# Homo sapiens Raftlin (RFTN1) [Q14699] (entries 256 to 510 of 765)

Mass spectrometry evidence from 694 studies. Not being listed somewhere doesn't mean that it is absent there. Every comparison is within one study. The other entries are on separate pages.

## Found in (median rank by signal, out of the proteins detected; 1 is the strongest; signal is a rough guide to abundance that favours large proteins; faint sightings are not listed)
* pericytes (Homo sapiens with Human immunodeficiency virus 1 with Severe acute respiratory syndrome coronavirus 2): #2500 of 6500 (1 study)
* HFF cells infected with parasites (Toxoplasma gondii with Homo sapiens): #2000 of 4000 (1 study)
* kidney tubulointerstitium: #2600 of 6800 (1 study)
* amniotic fluid cells: #1700 of 2700 (1 study)
* cytotrophoblast progenitor cells: #1700 of 2900 (1 study)
* adrenal gland: #2700 of 6900 (2 studies, 2100 to 3200)
* brain endothelial cells: #3000 of 8500 (1 study)
* brain microvascular endothelial cells: #2300 of 5100 (4 studies, 2000 to 3400)
* ECRF24 cells: #1900 of 3300 (1 study)
* aortic smooth muscle cells: #2300 of 5300 (1 study)
* platelets: #1900 of 3500 (3 studies, 1800 to 2700)
* lung endothelial cells: #3000 of 8500 (1 study)
* diffuse intrinsic pontine glioma cells: #1900 of 3300 (1 study)
* HFFF-TERT fibroblasts (Homo sapiens with human cytomegalovirus): #2500 of 5800 (1 study)
* peripheral blood leukocytes: #2100 of 4100 (1 study)
* T cells: #2200 of 4400 (5 studies, 940 to 2900)
* KYSE-270 cells: #3000 of 8300 (1 study)
* colon submucosa/wall: #1800 of 3000 (1 study)
* stem cell-derived cardiomyocyte aggregates: #2100 of 4000 (1 study)
* dorsolateral prefrontal cortex: #1700 of 2800 (1 study)
* HUVEC: #2600 of 6300 (6 studies, 1100 to 3500)
* trophectoderm stem cells: #1800 of 3000 (1 study)
* skeletal muscle: #2200 of 4400 (2 studies, 1200 to 3200)
* olfactory mucosa: #1900 of 3300 (1 study)
* CD3+ T cells: #1800 of 3100 (1 study)
* CCRF-CEM cells: #2000 of 3600 (1 study)
* T-REx-293 cells: #3100 of 8900 (1 study)
* iPSC-derived macrophages: #2200 of 4500 (4 studies, 1400 to 3000)
* differentiated neurons: #1900 of 3200 (1 study)
* myocardium: #2600 of 6000 (1 study)
* HMEC-1 cells: #1900 of 3300 (1 study)
* colon: #2300 of 4600 (4 studies, 1000 to 2800)
* kidney cortex: #2700 of 6200 (1 study)
* NCH82 cells: #1700 of 2600 (1 study)
* memory T cells: #2500 of 5500 (1 study)
* iPSC-derived cardioids: #2300 of 4600 (1 study)
* urothelial cells (Homo sapiens with BK polyomavirus): #3000 of 7500 (1 study)
* CD34+ bone marrow cells: #2200 of 4100 (1 study)
* GSC456 glioblastoma stem cells: #2900 of 7000 (1 study)
* HFFF2 cells (Homo sapiens with Human betaherpesvirus 5): #2800 of 6800 (1 study)
* urothelial cells: #3000 of 7500 (1 study)
* monocytes: #1900 of 3000 (3 studies, 1700 to 2600)
* kidney endothelial cells: #3200 of 8500 (1 study)
* internal thoracic artery endothelial cells: #1900 of 3000 (1 study)
* hepatocyte spheroids: #2000 of 3200 (3 studies, 1900 to 2500)
* peripheral blood AML blasts: #2600 of 5500 (1 study)
* RPMI-8226 cells: #2800 of 6200 (2 studies, 2000 to 3600)
* induced neurons: #3100 of 7800 (2 studies, 2800 to 3400)
* A-498 cells: #3000 of 7400 (1 study)
* thymus: #2000 of 3100 (1 study)
* ERα-CALUX cells: #2400 of 4700 (1 study)
* peripheral blood leukemia cells: #2600 of 5500 (1 study)
* cerebellum: #2200 of 3800 (1 study)
* melanoma: #3100 of 7300 (1 study)
* low-grade serous ovarian carcinoma cell lines: #2700 of 5500 (1 study)
* iPSC-derived midbrain dopaminergic neurons: #3000 of 6800 (2 studies, 2800 to 3200)
* ovarian tumor: #3100 of 7300 (3 studies, 2700 to 3800)
* Caki-1 cells: #2100 of 3400 (1 study)
* 1321N1 cells: #3700 of 11000 (1 study)
* THP-1 macrophages: #2700 of 5500 (5 studies, 1700 to 3900)
* occipital cortex: #2200 of 3800 (1 study)
* naive T cells: #2700 of 5400 (1 study)
* left ventricle: #2600 of 5000 (5 studies, 2300 to 3100)
* colorectal tumor: #3000 of 7000 (2 studies, 2500 to 3600)
* kidney organoids: #2400 of 4200 (1 study)
* temporal lobe: #2300 of 3800 (1 study)
* WPMY-1 cells: #2100 of 3100 (1 study)
* skin: #2400 of 4200 (6 studies, 1400 to 3200)
* A549-ACE2 cells: #2800 of 5700 (1 study)
* T24 cells: #3000 of 6400 (2 studies, 1600 to 4500)
* organotypic epidermis: #3100 of 6700 (1 study)
* urinary bladder: #2600 of 4600 (1 study)
* breast tumor: #2900 of 5800 (2 studies)
* pancreatic stroma: #2800 of 5300 (1 study)
* SeAx cells: #2200 of 3500 (1 study)
* skull bone marrow: #2500 of 4300 (1 study)
* AC16 cells (Homo sapiens with Severe acute respiratory syndrome coronavirus 2): #2500 of 4400 (1 study)
* MM6 cells: #3000 of 5900 (1 study)
* AML blasts: #2900 of 5800 (2 studies)
* BLM cells: #3400 of 7700 (1 study)
* meninges: #2200 of 3100 (1 study)
* skull: #2500 of 4200 (2 studies, 2000 to 3000)
* MEG-01 cells: #3300 of 7300 (2 studies, 2200 to 4400)
* liver: #2700 of 4900 (12 studies, middle half 2500 to 2900)
* MOLT-4 cells: #2900 of 5600 (2 studies, 2800 to 3000)
* Kasumi-1 cells: #3000 of 5900 (1 study)
* telencephalic organoids: #3000 of 5900 (1 study)
* CuFi-5 cells: #2400 of 3700 (1 study)
* HBEC3-KT cells: #2600 of 4600 (1 study)
* leukemic stem/progenitor cells: #3400 of 7800 (1 study)
* kidney: #2600 of 4500 (3 studies, 2200 to 4200)
* activated CD4+ T cells: #2300 of 3400 (1 study)
* coronary artery endothelial cells: #2700 of 4800 (1 study)
* OKF6/TERT1 cells: #2500 of 4100 (1 study)
* AML cells: #3000 of 5700 (3 studies, 2400 to 3100)
* LP-1 cells: #3600 of 8100 (1 study)
* OCI-AML2 cells: #3100 of 6100 (1 study)
* patient-derived glioblastoma cells: #2600 of 4100 (1 study)
* lymphoma cell lines: #3900 of 9100 (1 study)
* frontal cortex: #2900 of 5300 (2 studies, 2200 to 3700)
* paraganglioma: #2400 of 3500 (1 study)
* high-grade glioma: #2800 of 4600 (1 study)
* SaOS-2 cells: #3400 of 7000 (1 study)
* U-87 MG cells: #3500 of 7400 (1 study)
* SK-MEL-147 cells: #3700 of 8000 (1 study)
* limbal epithelial stem cells: #2600 of 4100 (1 study)
* Mono-Mac-6 cells: #3200 of 6000 (1 study)
* JeKo-1 cells: #3100 of 5500 (1 study)
* A549 cells: #3700 of 7700 (6 studies, 3000 to 5700)
* oral squamous cell carcinoma: #2800 of 4600 (1 study)
* 22Rv1 cells: #3000 of 5100 (3 studies, 2200 to 3200)
* hepatocytes: #3000 of 5100 (3 studies, 2500 to 3200)
* MV4-11 cells: #3400 of 6300 (4 studies, 2200 to 4200)
* U2OS cells: #3700 of 7600 (7 studies, 1200 to 5200)
* PLB-985 cells: #3300 of 5900 (1 study)
* AC16 cells: #3400 of 6500 (2 studies, 2300 to 4600)
* HEK293 cells: #3600 of 7200 (15 studies, middle half 3200 to 4500)
* BT-549 cells: #3700 of 7500 (1 study)
* HL-60 cells: #3200 of 5400 (3 studies, 2300 to 3600)
* RH36 cells: #2800 of 4300 (1 study)
* primary hepatocytes: #3200 of 5400 (2 studies, 2800 to 3600)
* embryoid bodies: #4200 of 9000 (1 study)
* N/TERT keratinocytes: #3100 of 4700 (1 study)
* osteosarcoma cells: #3800 of 7100 (1 study)
* MAST109 cells: #4200 of 8700 (1 study)
* DAOY cells: #3500 of 5900 (2 studies, 3200 to 3800)
* SK-MEL-239 cells: #3100 of 4700 (1 study)
* BE(2)-C cells: #3900 of 7400 (1 study)
* Huh7 cells: #3800 of 6800 (2 studies, 3600 to 3900)
* THP-1 macrophages (Homo sapiens with Vaccinia virus): #3900 of 7200 (1 study)
* LM3 cells: #3400 of 5300 (1 study)
* bronchoalveolar lavage fluid: #3200 of 4600 (1 study)
* exocrine pancreas parenchyma: #3600 of 5900 (1 study)
* MCF7 cells: #4200 of 7800 (4 studies, 3500 to 5300)
* cerebral organoids: #3700 of 6100 (5 studies, 3000 to 4100)
* HCT116 cells: #4300 of 8400 (2 studies, 3300 to 5400)
* Jurkat cells: #4000 of 7100 (10 studies, middle half 2800 to 4400)
* HEL92.1.7 cells: #3600 of 5800 (1 study)
* SET-2 cells: #3700 of 5900 (1 study)
* THP-1 cells: #3800 of 6100 (6 studies, 1700 to 4100)
* liver metastasis: #4100 of 7000 (1 study)
* luminal progenitor cells: #3700 of 5800 (1 study)
* embryonic stem cells: #4600 of 9000 (1 study)
* SIG-M5 cells: #3700 of 5800 (1 study)
* NCI-H1975 cells: #4400 of 7900 (1 study)
* brain organoids (Homo sapiens with Oropouche virus): #3600 of 5200 (1 study)
* UM-UC-3 cells: #3500 of 5200 (1 study)
* testis: #3700 of 5700 (1 study)
* H1299 cells: #4300 of 7500 (2 studies, 4200 to 4400)
* skin organoid epidermis: #4200 of 7100 (1 study)
* NCI-H929 cells: #4600 of 8500 (1 study)
* interventricular septum: #3700 of 5400 (1 study)
* PEO1 cells: #4000 of 6300 (1 study)
* K029A cells: #4000 of 6300 (1 study)
* Hep3B2.1-7 cells: #4100 of 6600 (1 study)
* vertebra: #3800 of 5700 (1 study)
* giant cell tumor of bone cells: #4300 of 7000 (1 study)
* PC-3 cells: #4600 of 7700 (2 studies, 3300 to 5800)
* transplanted colon organoids: #4300 of 6700 (1 study)
* fibroblasts (Homo sapiens with human cytomegalovirus): #4300 of 6600 (1 study)
* K562 cells: #4800 of 7900 (2 studies, 4200 to 5400)
* iPSC-derived dopaminergic neurons: #5100 of 8800 (1 study)
* pancreatic islets: #4600 of 6900 (1 study)
* MEL202 R625G-DEG cells: #4900 of 7900 (1 study)
* A375 cells: #4400 of 6200 (1 study)
* Ishikawa cells: #4600 of 6800 (1 study)
* HMy2.C1R cells: #5100 of 7700 (1 study)
* HEK293 Flp-In cells: #5300 of 8400 (1 study)
* HEK293T cells: #5000 of 7500 (2 studies, 4900 to 5200)
* OV231 cells: #4900 of 7200 (1 study)
* medulloblastoma: #5400 of 8200 (1 study)
* medulloblastoma tumor: #5400 of 8300 (1 study)
* A549 cells (Homo sapiens with Influenza A virus): #5700 of 8800 (2 studies, 5500 to 5900)
* HaCaT cells: #5800 of 8400 (1 study)
* Flp-In T-REx 293 cells: #5800 of 8300 (1 study)
* SK-MEL-28 cells: #6900 of 11000 (1 study)
* induced pluripotent stem cells: #6600 of 9600 (1 study)
* MDA-MB-468 cells: #7200 of 11000 (1 study)

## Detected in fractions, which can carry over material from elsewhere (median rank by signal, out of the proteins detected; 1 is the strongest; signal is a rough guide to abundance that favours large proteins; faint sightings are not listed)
* NBL-S cells, plasma membrane: #79 of 4800 (1 study)
* B cells, cell surface (Homo sapiens with Human gammaherpesvirus 4): #30 of 410 (1 study)
* C91/PL cells, virions (Homo sapiens with Human T-lymphotropic virus 1): #98 of 2100 (1 study)
* iPSC-derived astrocytes, extracellular vesicles: #130 of 3600 (1 study)
* neuroblastoma xenograft, plasma membrane: #160 of 4300 (1 study)
* trophectoderm stem cells, extracellular vesicles: #130 of 2300 (1 study)
* iPSC-derived astrocytes, extracellular vesicles (Homo sapiens with JC polyomavirus): #200 of 3600 (1 study)
* SH-SY5Y cells, plasma membrane: #230 of 4600 (1 study)
* B cells, cell surface: #66 of 380 (1 study)
* Jurkat cells, SMA-resistant membranes: #140 of 1500 (1 study)
* MT-2 cells, extracellular vesicles (Homo sapiens with human T-lymphotropic virus 1): #96 of 570 (1 study)
* myoblasts, membranes: #240 of 3000 (1 study)
* NGP cells, plasma membrane: #340 of 5500 (1 study)
* NB-EBC1 cells, plasma membrane: #320 of 5000 (1 study)
* YTS-1 cells, extracellular vesicles: #100 of 410 (1 study)
* pancreatic stellate cells, cell surface: #210 of 1800 (1 study)
* LAPC-4 cells, extracellular vesicles: #410 of 5600 (1 study)
* SH-SY5Y cells, mitochondria: #300 of 3000 (1 study)
* CD4+ T cells, extracellular vesicles: #170 of 1000 (1 study)
* SH-SY5Y cells, cell surface: #280 of 2300 (1 study)
* KG-1a cells, SMA-resistant membranes: #300 of 2700 (1 study)
* HFFF-TERT fibroblasts, cell surface: #260 of 1900 (2 studies, 240 to 270)
* placental mesenchymal stromal cells, extracellular vesicles: #180 of 880 (1 study)
* glioma cells, extracellular vesicles: #190 of 980 (1 study)
* MRC-5 cells, membranes: #330 of 2800 (1 study)
* KOPN-8 cells, cell surface: #290 of 2100 (1 study)
* regulatory T cells, extracellular vesicles: #190 of 840 (1 study)
* MDA-MB-231 cells, extracellular vesicles: #290 of 1900 (5 studies, 170 to 340)
* TOM-1 cells, cell surface: #320 of 2300 (1 study)
* fibroblasts, organelles: #560 of 6700 (1 study)
* cardiac progenitor cells, extracellular vesicles: #220 of 960 (2 studies, 200 to 240)
* fibroblasts, organelles (Homo sapiens with Murine respirovirus): #590 of 6700 (1 study)
* primary NK cells, extracellular vesicles: #310 of 1700 (1 study)
* appendix, lysosome-enriched fraction: #340 of 2100 (1 study)
* natural killer cells, extracellular vesicles: #200 of 700 (1 study)
* EBV B lymphoblastoid cells, cell surface: #460 of 2700 (1 study)
* carotid atherosclerotic plaque, extracellular vesicles: #280 of 980 (2 studies, 270 to 280)
* vascular smooth muscle cells, extracellular vesicles: #450 of 2300 (2 studies, 180 to 720)
* Expi293F cells, extracellular vesicles: #500 of 2900 (1 study)
* OVCAR-8 cells, cell surface: #340 of 1300 (1 study)
* ascites, extracellular vesicles: #520 of 2900 (1 study)
* BV-173 cells, cell surface: #510 of 2500 (1 study)
* Jurkat cells, extracellular vesicles: #730 of 4600 (1 study)
* adipocytes, mitochondria: #530 of 2000 (1 study)
* glioblastoma cells, mitochondria-associated membranes: #1000 of 7500 (1 study)
* lung, extracellular vesicles: #530 of 1800 (1 study)
* MDS-L cells, nucleus: #630 of 2400 (1 study)
* HEK293T cells, extracellular vesicles: #910 of 4200 (1 study)
* SK-N-BE(2)-C cells, plasma membrane: #1000 of 4900 (1 study)
* SEM cells, cell surface: #700 of 2400 (1 study)
* U2OS cells, mitochondrial membranes: #1000 of 3600 (1 study)
* fibroblasts, nucleus (Homo sapiens with Murine respirovirus): #1400 of 6600 (1 study)
* fibroblasts, nucleus: #1400 of 6600 (1 study)
* SK-N-AS cells, plasma membrane: #1200 of 4400 (1 study)
* angular gyrus, sarkosyl-insoluble fraction: #1600 of 7500 (1 study)
* cerebral cortex, synaptoneurosomes: #1300 of 5400 (1 study)
* IMR-90 cells, insoluble fraction: #1600 of 7300 (1 study)
* iPSC-derived cardiac fibroblast matrix, decellularized extracellular matrix: #1400 of 5700 (1 study)
* cerebral cortex, microvessels: #1600 of 6100 (1 study)
* IMR-90 cells, soluble fraction: #1800 of 7100 (1 study)
* A549 cells, late endosomes (Homo sapiens with Influenza A virus): #1900 of 7200 (1 study)
* A549 cells, early endosomes (Homo sapiens with Influenza A virus): #2200 of 7400 (1 study)

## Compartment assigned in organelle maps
* plasma membrane: U2OS cells, Flp-In 293 cells, MRC-5 cells, fibroblasts, HFFF2 cells, NCI-H322 cells, U251 cells, liver, SGBS adipocytes, SGBS preadipocytes, THP-1 cells, iNeurons, A549 cells

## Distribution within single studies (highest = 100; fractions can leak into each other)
* pleura cancer cell lines 100, thyroid cancer cells 96, central nervous system cancer cell lines 73, urinary tract cancer cells 57, down to stomach cancer cell lines 6
* hCMEC/D3 cells plasma membrane 100, hCMEC/D3 cells crude membranes 53, HBMEC/ciB cells plasma membrane 40, HBMEC/ciB cells crude membranes 23
* BT-549 cells 100, LCC2 cells 41, HCC1937 cells 28, MCF7 cells 24, down to HCC1954 cells 14
* MDA-MB-157 cells 100, CAL-51 cells 91, SUM149PT cells 84, BT-20 cells 49, down to T47D cells 23
* MDA-MB-231 cells 100, BT-549 cells 66, HCC2157 cells 28, MDA-MB-453 cells 24, down to MDA-MB-468 cells 13
* hepatic stellate cells 100, hepatocytes 24, liver sinusoidal endothelial cells 22, Kupffer cells 10
* foreskin fibroblasts 100, embryoid bodies 12, induced pluripotent stem cells 9
* foreskin fibroblasts 100, embryoid bodies 22, embryonic stem cells 17
* foreskin fibroblasts 100, embryonic stem cells 18, embryoid bodies 18
* KOPN-8 cells cell surface 100, TOM-1 cells cell surface 99, EBV B lymphoblastoid cells cell surface 64, BV-173 cells cell surface 45, down to RS4;11 cells cell surface 14
* SD-1 cells 100, KG-1 cells 43, KG-1a cells 41, ME-1 cells 30, down to UT-7 cells 1
* RPMI-7951 cells 100, SH-4 cells 15, G-361 cells 14, A375 cells 5, down to SK-MEL-1 cells 3
* MHH-CALL-4 cells 100, CCRF-SB cells 92, COG-LL-394h cells 90, KOPN-8 cells 87, down to TANOUE cells 18
* KYSE-270 cells 100, SU.86.86 cells 2